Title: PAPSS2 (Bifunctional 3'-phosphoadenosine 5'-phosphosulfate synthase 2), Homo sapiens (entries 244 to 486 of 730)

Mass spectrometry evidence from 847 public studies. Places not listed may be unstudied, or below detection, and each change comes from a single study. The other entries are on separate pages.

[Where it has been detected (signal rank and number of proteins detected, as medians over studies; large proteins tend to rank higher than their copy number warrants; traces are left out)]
SNU-475 cells | rank 680 of 1000 (1 study)
A375 cells | rank 1600 of 5900 (12 studies, middle half 1500 to 2100)
gastric cancer cell lines | rank 1900 of 7500 (1 study)
iPSC-derived myoblasts | rank 1600 of 5700 (1 study)
LX-2 cells | rank 1800 of 7300 (2 studies, 1100 to 2600)
thrombus | rank 1000 of 2300 (1 study)
lung tumor | rank 1500 of 4700 (5 studies, 800 to 2300)
U-87 MG cells | rank 1900 of 7400 (3 studies, 460 to 3600)
bone marrow mesenchymal stromal cells | rank 1500 of 4800 (2 studies, 1100 to 2000)
LM3 cells | rank 1600 of 5300 (1 study)
VL-17A cells | rank 1800 of 6100 (1 study)
BT-549 cells | rank 1700 of 5900 (4 studies, 1100 to 2800)
SK-MEL-239 cells | rank 1600 of 4700 (1 study)
MO3.13 cells | rank 1300 of 3200 (1 study)
Panc-1 cells | rank 1800 of 6200 (6 studies, 340 to 3600)
SCC13 cells | rank 1500 of 4400 (1 study)
LN-18 cells | rank 1100 of 2300 (1 study)
fibroblasts (Homo sapiens with human cytomegalovirus) | rank 1900 of 6600 (1 study)
placental villi (Homo sapiens with Zika virus) | rank 1300 of 3200 (1 study)
A431 cells | rank 2100 of 7900 (1 study)
MDA-MB-468 cells | rank 1900 of 6200 (4 studies, 960 to 2500)
H1792 cells | rank 1300 of 2900 (1 study)
stem cell-derived cardiomyocyte aggregates | rank 1500 of 4000 (1 study)
KM12 cells | rank 1800 of 5500 (2 studies, 1000 to 2600)
SU.86.86 cells | rank 2200 of 7900 (1 study)
Flp-In T-REx 293 cells | rank 2200 of 8300 (1 study)
hepatocyte-like cells | rank 1400 of 3300 (1 study)
dermal microvascular endothelial cells | rank 2000 of 6700 (2 studies, 560 to 3500)
ES-2 cells | rank 1700 of 4800 (1 study)
3D bone model | rank 1400 of 3300 (1 study)
alveoli | rank 930 of 1400 (1 study)
H1688 cells | rank 1200 of 2200 (1 study)
H1975 cells | rank 1400 of 3000 (1 study)
SK-BR-3 cells | rank 1900 of 5600 (1 study)
H441 cells | rank 2200 of 7700 (2 studies, 1200 to 3200)
sperm | rank 2100 of 6800 (2 studies, 1600 to 2500)
A549-ACE2 cells (Homo sapiens with Severe acute respiratory syndrome-related coronavirus) | rank 1900 of 5700 (1 study)
HT-1080 cells | rank 2000 of 6200 (4 studies, 1800 to 2000)
blood platelets | rank 1600 of 4100 (1 study)
JHOC-5 cells | rank 2100 of 6900 (2 studies, 1700 to 2600)
uterine fluid | rank 1300 of 2400 (1 study)
SCC61 cells | rank 1500 of 3300 (1 study)
A549-ACE2 cells (Homo sapiens with Severe acute respiratory syndrome coronavirus 2) | rank 1900 of 5700 (3 studies, 1400 to 2900)
kidney cortex | rank 1800 of 4600 (2 studies, 1600 to 1900)
HEK293A cells | rank 1700 of 4400 (1 study)
pancreatic tumor stroma | rank 1100 of 1900 (1 study)
lymphoma cell lines | rank 2500 of 9100 (1 study)
HK-2 cells | rank 1800 of 4600 (2 studies, 820 to 2800)
hCMEC/D3 cells | rank 2000 of 5500 (2 studies, 1500 to 2400)
A549-ACE2 cells | rank 2000 of 5700 (3 studies, 1500 to 3000)
melanoma | rank 2300 of 7400 (2 studies, 2000 to 2600)
iPSC-derived midbrain dopaminergic neurons | rank 2200 of 6800 (2 studies, 1900 to 2500)
microglia | rank 2300 of 7200 (1 study)
myotubes | rank 1800 of 4800 (1 study)
Huh7 cells (Homo sapiens with Zika virus) | rank 1100 of 1800 (1 study)
astrocytes | rank 1700 of 4000 (2 studies, 1000 to 2300)
pancreatic stroma | rank 1200 of 2000 (1 study)
HMC3 cells | rank 2400 of 8100 (2 studies, 1000 to 3900)
intestine | rank 1400 of 2600 (1 study)
pericytes | rank 2200 of 6500 (1 study)
HCA2 fibroblasts | rank 1200 of 2000 (1 study)
HT-29 cells | rank 2400 of 7500 (5 studies, 720 to 3900)
Hep3B2.1-7 cells | rank 2300 of 6600 (1 study)
circulating osteoprogenitor cells | rank 1500 of 2900 (1 study)
RMG-1 cells | rank 1400 of 2500 (1 study)
PNT1A cells | rank 2000 of 5300 (1 study)
bronchoalveolar lavage fluid | rank 1900 of 4600 (1 study)
DU145 cells | rank 2200 of 6200 (2 studies, 1300 to 3200)
luminal progenitor cells | rank 2200 of 5800 (1 study)
Huh7 cells (Homo sapiens with Poliovirus) | rank 1200 of 1800 (1 study)
T47D cells | rank 2100 of 5600 (5 studies, 490 to 3100)
PC-3 and PC-3M cells | rank 1500 of 2600 (1 study)
exocrine pancreas parenchyma | rank 1400 of 2500 (1 study)
RPTEC/TERT1 cells | rank 1700 of 3300 (2 studies, 1200 to 2200)
SK-MEL-28 cells | rank 3000 of 11000 (1 study)
iPSC-derived macrophages | rank 2100 of 5300 (3 studies, 2000 to 3400)
brown adipocytes | rank 1600 of 3100 (1 study)
22Rv1 cells | rank 2200 of 5500 (2 studies, 890 to 3500)
CaOV3 cells | rank 2100 of 5000 (1 study)
pancreatic tumor epithelium | rank 1700 of 3200 (1 study)
neutrophils | rank 1600 of 2900 (1 study)
QH cells | rank 1800 of 3500 (1 study)
ovarian carcinoma | rank 2000 of 4400 (1 study)
SNU-C5 cells (Homo sapiens with Escherichia coli) | rank 2900 of 9100 (1 study)
SKOV3-IP1 cells | rank 2400 of 6300 (1 study)
naive pluripotent stem cells | rank 2000 of 4300 (1 study)
HFF cells infected with parasites (Toxoplasma gondii with Homo sapiens) | rank 1900 of 4000 (1 study)
monocyte-derived macrophages | rank 2300 of 5700 (6 studies, 1500 to 4400)
pericytes (Homo sapiens with Human immunodeficiency virus 1 with Severe acute respiratory syndrome coronavirus 2) | rank 2500 of 6500 (1 study)
HEK293T cells | rank 2400 of 6300 (29 studies, middle half 2100 to 3300)
iPSC-derived microglia | rank 2200 of 5000 (2 studies, 2000 to 2300)
urine | rank 1500 of 2300 (1 study)
QBI-293 cells | rank 2600 of 7000 (1 study)
breast tumor | rank 1900 of 3700 (6 studies, 670 to 2600)
colon cancer cells | rank 2400 of 6100 (1 study)
endometrium | rank 2000 of 4000 (1 study)
SNU-C5 cells | rank 2800 of 8000 (1 study)
rectal cancer | rank 2000 of 4000 (1 study)
limbal epithelial stem cells | rank 2000 of 4100 (1 study)
451Lu cells | rank 2000 of 4000 (1 study)
Huh7 cells (Homo sapiens with MERS coronavirus) | rank 2600 of 6900 (1 study)
pericytes (Homo sapiens with Severe acute respiratory syndrome coronavirus 2) | rank 2500 of 6500 (1 study)
UMRC-2 cells | rank 1500 of 2400 (1 study)
prostate cancer organoids | rank 2600 of 7100 (1 study)
induced hepatocytes | rank 2400 of 5900 (1 study)
iPSC-derived astrocytes | rank 2600 of 6900 (3 studies, 2100 to 3000)
HPAC cells | rank 2100 of 4300 (2 studies, 1600 to 2600)
BT40 cells | rank 2200 of 4600 (1 study)
Calu-3 cells (Homo sapiens with Severe acute respiratory syndrome coronavirus 2) | rank 2800 of 7400 (3 studies, 2600 to 4000)
TT cells | rank 2900 of 8100 (1 study)
HEK293 cells | rank 2700 of 6900 (34 studies, middle half 2000 to 3000)
platelets | rank 1900 of 3500 (3 studies, 1800 to 2000)
Ewing sarcoma cells | rank 2800 of 7300 (1 study)
tumor-associated macrophages | rank 2200 of 4700 (2 studies, 290 to 4100)
induced pluripotent stem cells | rank 2900 of 7800 (13 studies, middle half 2400 to 3100)
sonicate fluid | rank 1700 of 2700 (1 study)
macrophages | rank 2000 of 3600 (2 studies, 1400 to 2500)
1321N1 cells | rank 3400 of 11000 (1 study)
skin-derived mast cells | rank 2100 of 4100 (1 study)
SK-OV-3 cells | rank 2000 of 3900 (3 studies, 1300 to 2700)
monocytes (Homo sapiens with Zika virus) | rank 1800 of 2800 (1 study)
A549 cells (Homo sapiens with Influenza B virus) | rank 2400 of 5300 (1 study)
esophagus | rank 2500 of 5800 (3 studies, 1000 to 2600)
left ventricle | rank 2600 of 6100 (2 studies, 2300 to 3000)
right atrium | rank 2400 of 5300 (1 study)
oral squamous cell carcinoma | rank 2300 of 4600 (1 study)
HUVEC-CS cells | rank 2600 of 5900 (1 study)
monocytes | rank 1800 of 2800 (1 study)
HCT116 cells | rank 2600 of 6000 (23 studies, middle half 2300 to 3100)
IGROV1 cells | rank 2400 of 5200 (1 study)
embryonic stem cells | rank 3100 of 8100 (4 studies, 2700 to 4300)
carotid atherosclerotic plaque | rank 2300 of 4400 (1 study)
proximal tubular epithelial cells | rank 2700 of 6400 (1 study)
adipocytes | rank 1900 of 3000 (1 study)
intermediate monocytes | rank 2200 of 4100 (1 study)
HEK293T cells (Homo sapiens with Severe acute respiratory syndrome coronavirus 2) | rank 2500 of 5200 (1 study)
skin tumor | rank 2800 of 6500 (1 study)
ovary | rank 2100 of 3600 (2 studies, 1400 to 2800)
jejunal mucosa | rank 2800 of 6400 (1 study)
testis | rank 2600 of 5700 (1 study)
HEL92.1.7 cells | rank 2600 of 5800 (1 study)
skin | rank 2600 of 5400 (1 study)
Expi293F cells | rank 2000 of 3400 (1 study)
BT-474 cells | rank 2700 of 5800 (4 studies, 1400 to 5300)
MEL202 R625G-DEG cells | rank 3100 of 7900 (1 study)
astrocytes (Homo sapiens with Severe acute respiratory syndrome coronavirus 2) | rank 2600 of 5600 (1 study)
ovarian tumor | rank 3000 of 7300 (3 studies, 2900 to 3100)
MM.1S cells | rank 2600 of 5400 (4 studies, 2000 to 3000)
HAP1 cells | rank 3000 of 7200 (8 studies, middle half 2100 to 3800)
RERF-LC-KJ cells | rank 2000 of 3300 (1 study)
left atrium | rank 2600 of 5300 (1 study)
jejunal enterocytes | rank 2800 of 6200 (1 study)
cultured adipocytes | rank 2800 of 6000 (1 study)
HEK293 Flp-In cells | rank 3300 of 8400 (1 study)
embryoid bodies | rank 3100 of 7200 (1 study)
craniopharyngioma | rank 2700 of 5300 (1 study)
HepG2 cells | rank 3300 of 8200 (4 studies, 510 to 5600)
UPMM3 cells | rank 2100 of 3200 (1 study)
Flp-In 293 cells | rank 3200 of 7700 (1 study)
astrocytes (Homo sapiens with Human immunodeficiency virus 1 with Severe acute respiratory syndrome coronavirus 2) | rank 2800 of 5600 (1 study)
Huh7 cells (Homo sapiens with Severe acute respiratory syndrome coronavirus 2) | rank 2900 of 5900 (2 studies, 2500 to 3300)
UT-7 cells | rank 2900 of 5900 (1 study)
293T cells (Homo sapiens with Severe acute respiratory syndrome coronavirus 2) | rank 3300 of 7600 (1 study)
iPSC-derived cardioids | rank 2600 of 4600 (1 study)
T-REx-293 cells | rank 3200 of 7100 (2 studies, 1800 to 4600)
293T cells | rank 3300 of 7600 (1 study)
MIA PaCa-2 cells | rank 2800 of 5300 (2 studies, 1400 to 4200)
D283 Med cells | rank 3800 of 9600 (1 study)
monocyte-derived mature dendritic cells (Homo sapiens with Human alphaherpesvirus 2) | rank 2400 of 3900 (1 study)
cultured cancer cells | rank 3500 of 8300 (1 study)
BLM cells | rank 3400 of 7700 (1 study)
blood neutrophils | rank 2700 of 4800 (2 studies, 2300 to 3100)
THP-1 cells | rank 3000 of 6100 (8 studies, middle half 2700 to 3500)
kidney organoids | rank 2300 of 3400 (1 study)
nasal epithelium ALI culture (Homo sapiens with Severe acute respiratory syndrome coronavirus 2) | rank 2600 of 4300 (1 study)
HCC1937 cells | rank 2500 of 4100 (1 study)
honeycomb cyst airway | rank 2300 of 3500 (1 study)
nasal epithelium ALI culture | rank 2600 of 4300 (1 study)
C3A cells | rank 2300 of 3400 (1 study)
aortic valve | rank 2500 of 3800 (1 study)
stem cell-derived islets | rank 2700 of 4700 (1 study)
MCF10A cells | rank 3400 of 7200 (5 studies, 1800 to 4900)
COR-L24 cells | rank 3700 of 8500 (1 study)
THP-1 cells (Homo sapiens with Semliki Forest virus) | rank 2800 of 4900 (1 study)
Calu-3 cells | rank 3500 of 7400 (2 studies, 2600 to 4400)
KYSE-270 cells | rank 3700 of 8300 (1 study)
THP-1 macrophages (Homo sapiens with Vaccinia virus) | rank 3400 of 7200 (1 study)
tumor | rank 3200 of 6200 (1 study)
THP-1 macrophages | rank 2900 of 4900 (5 studies, 1500 to 3300)
Kasumi-1 cells | rank 3000 of 5200 (2 studies, 2700 to 3200)
thoracic aorta | rank 3400 of 6800 (1 study)
low-grade serous ovarian carcinoma cell lines | rank 3100 of 5500 (1 study)
Burkitt lymphoma tumor | rank 2900 of 4900 (1 study)
monocyte-derived mature dendritic cells | rank 2600 of 3900 (1 study)
stem cell-derived cerebral organoids | rank 3100 of 5600 (1 study)
GAMG cells | rank 3400 of 6600 (1 study)
Huh7 xenograft tumor (Homo sapiens with Mus musculus) | rank 2800 of 4400 (1 study)
HaCaT cells | rank 4000 of 9000 (2 studies, 3600 to 4400)
iPSC-derived cardiomyocyte differentiation culture | rank 2800 of 4400 (1 study)
Caco-2 cells | rank 3500 of 6800 (3 studies, 890 to 4100)
mature monocyte-derived dendritic cells (Homo sapiens with human herpesvirus 1) | rank 2600 of 3800 (1 study)
143B cells | rank 2900 of 4500 (1 study)
Jurkat cells | rank 3600 of 7200 (4 studies, 1600 to 5100)
K029A cells | rank 3500 of 6600 (1 study)
PSN1 cells | rank 4000 of 8900 (1 study)
Caco-2 cells (Homo sapiens with Severe acute respiratory syndrome coronavirus 2) | rank 3100 of 5200 (3 studies, 870 to 4000)
A2780 cells | rank 3400 of 6300 (2 studies, 2700 to 4100)
cerebral organoids | rank 3700 of 7500 (3 studies, 3700 to 4600)
monocyte-derived mature dendritic cells (Homo sapiens with Human alphaherpesvirus 1) | rank 2700 of 3900 (1 study)
SK-MEL-147 cells | rank 3900 of 8000 (1 study)
pancreatic duct-like organoids | rank 3100 of 5000 (2 studies, 2500 to 3600)
SK-MEL-2 cells | rank 3600 of 6600 (1 study)
KURAMOCHI cells | rank 3100 of 5100 (1 study)
skull bone marrow | rank 2900 of 4300 (1 study)
SET-2 cells | rank 3400 of 5900 (1 study)
LS1034 cells | rank 3900 of 7900 (1 study)
MNT-1 cells | rank 3400 of 5800 (2 studies, 2400 to 4500)
colorectal cancer organoids | rank 3600 of 6200 (3 studies, 1800 to 3800)
DAOY cells | rank 3500 of 5900 (2 studies, 3300 to 3700)
bronchial epithelial cells (Homo sapiens with Severe acute respiratory syndrome coronavirus 2) | rank 3300 of 5400 (1 study)
SH-SY5Y cells | rank 4200 of 8600 (6 studies, 640 to 6300)
bronchial epithelial cells | rank 3500 of 5500 (1 study)
tumor pericytes | rank 3600 of 5600 (1 study)
EGI-1 cells | rank 3600 of 5800 (1 study)
Mono-Mac-6 cells | rank 3700 of 6000 (1 study)
RKO cells | rank 4000 of 7100 (4 studies, 3900 to 4600)
SKM-1 cells | rank 3700 of 6000 (1 study)
NT2-D1 cells | rank 3400 of 5000 (1 study)
urothelial cells | rank 4200 of 7500 (1 study)
KCNR cells | rank 4500 of 8700 (1 study)
pancreatic cancer cells | rank 3900 of 6300 (1 study)
MM6 cells | rank 3800 of 5900 (1 study)
Mast97 cells | rank 4600 of 8700 (1 study)
myocardium | rank 3800 of 6000 (1 study)
MEG-01 cells | rank 4200 of 7300 (2 studies, 4100 to 4300)
jejunal enteroids | rank 4100 of 6700 (1 study)
HEL cells | rank 3700 of 5500 (1 study)
peripheral blood mononuclear cells | rank 4000 of 6300 (3 studies, 3300 to 4400)
urothelial cells (Homo sapiens with BK polyomavirus) | rank 4300 of 7500 (1 study)
differentiated neural progenitor cells | rank 3900 of 5900 (1 study)
iPSC-derived cardiomyocytes | rank 4100 of 6500 (3 studies, 2000 to 7100)
enteroids | rank 4100 of 6300 (1 study)
K562 cells | rank 4300 of 6900 (2 studies, 3800 to 4700)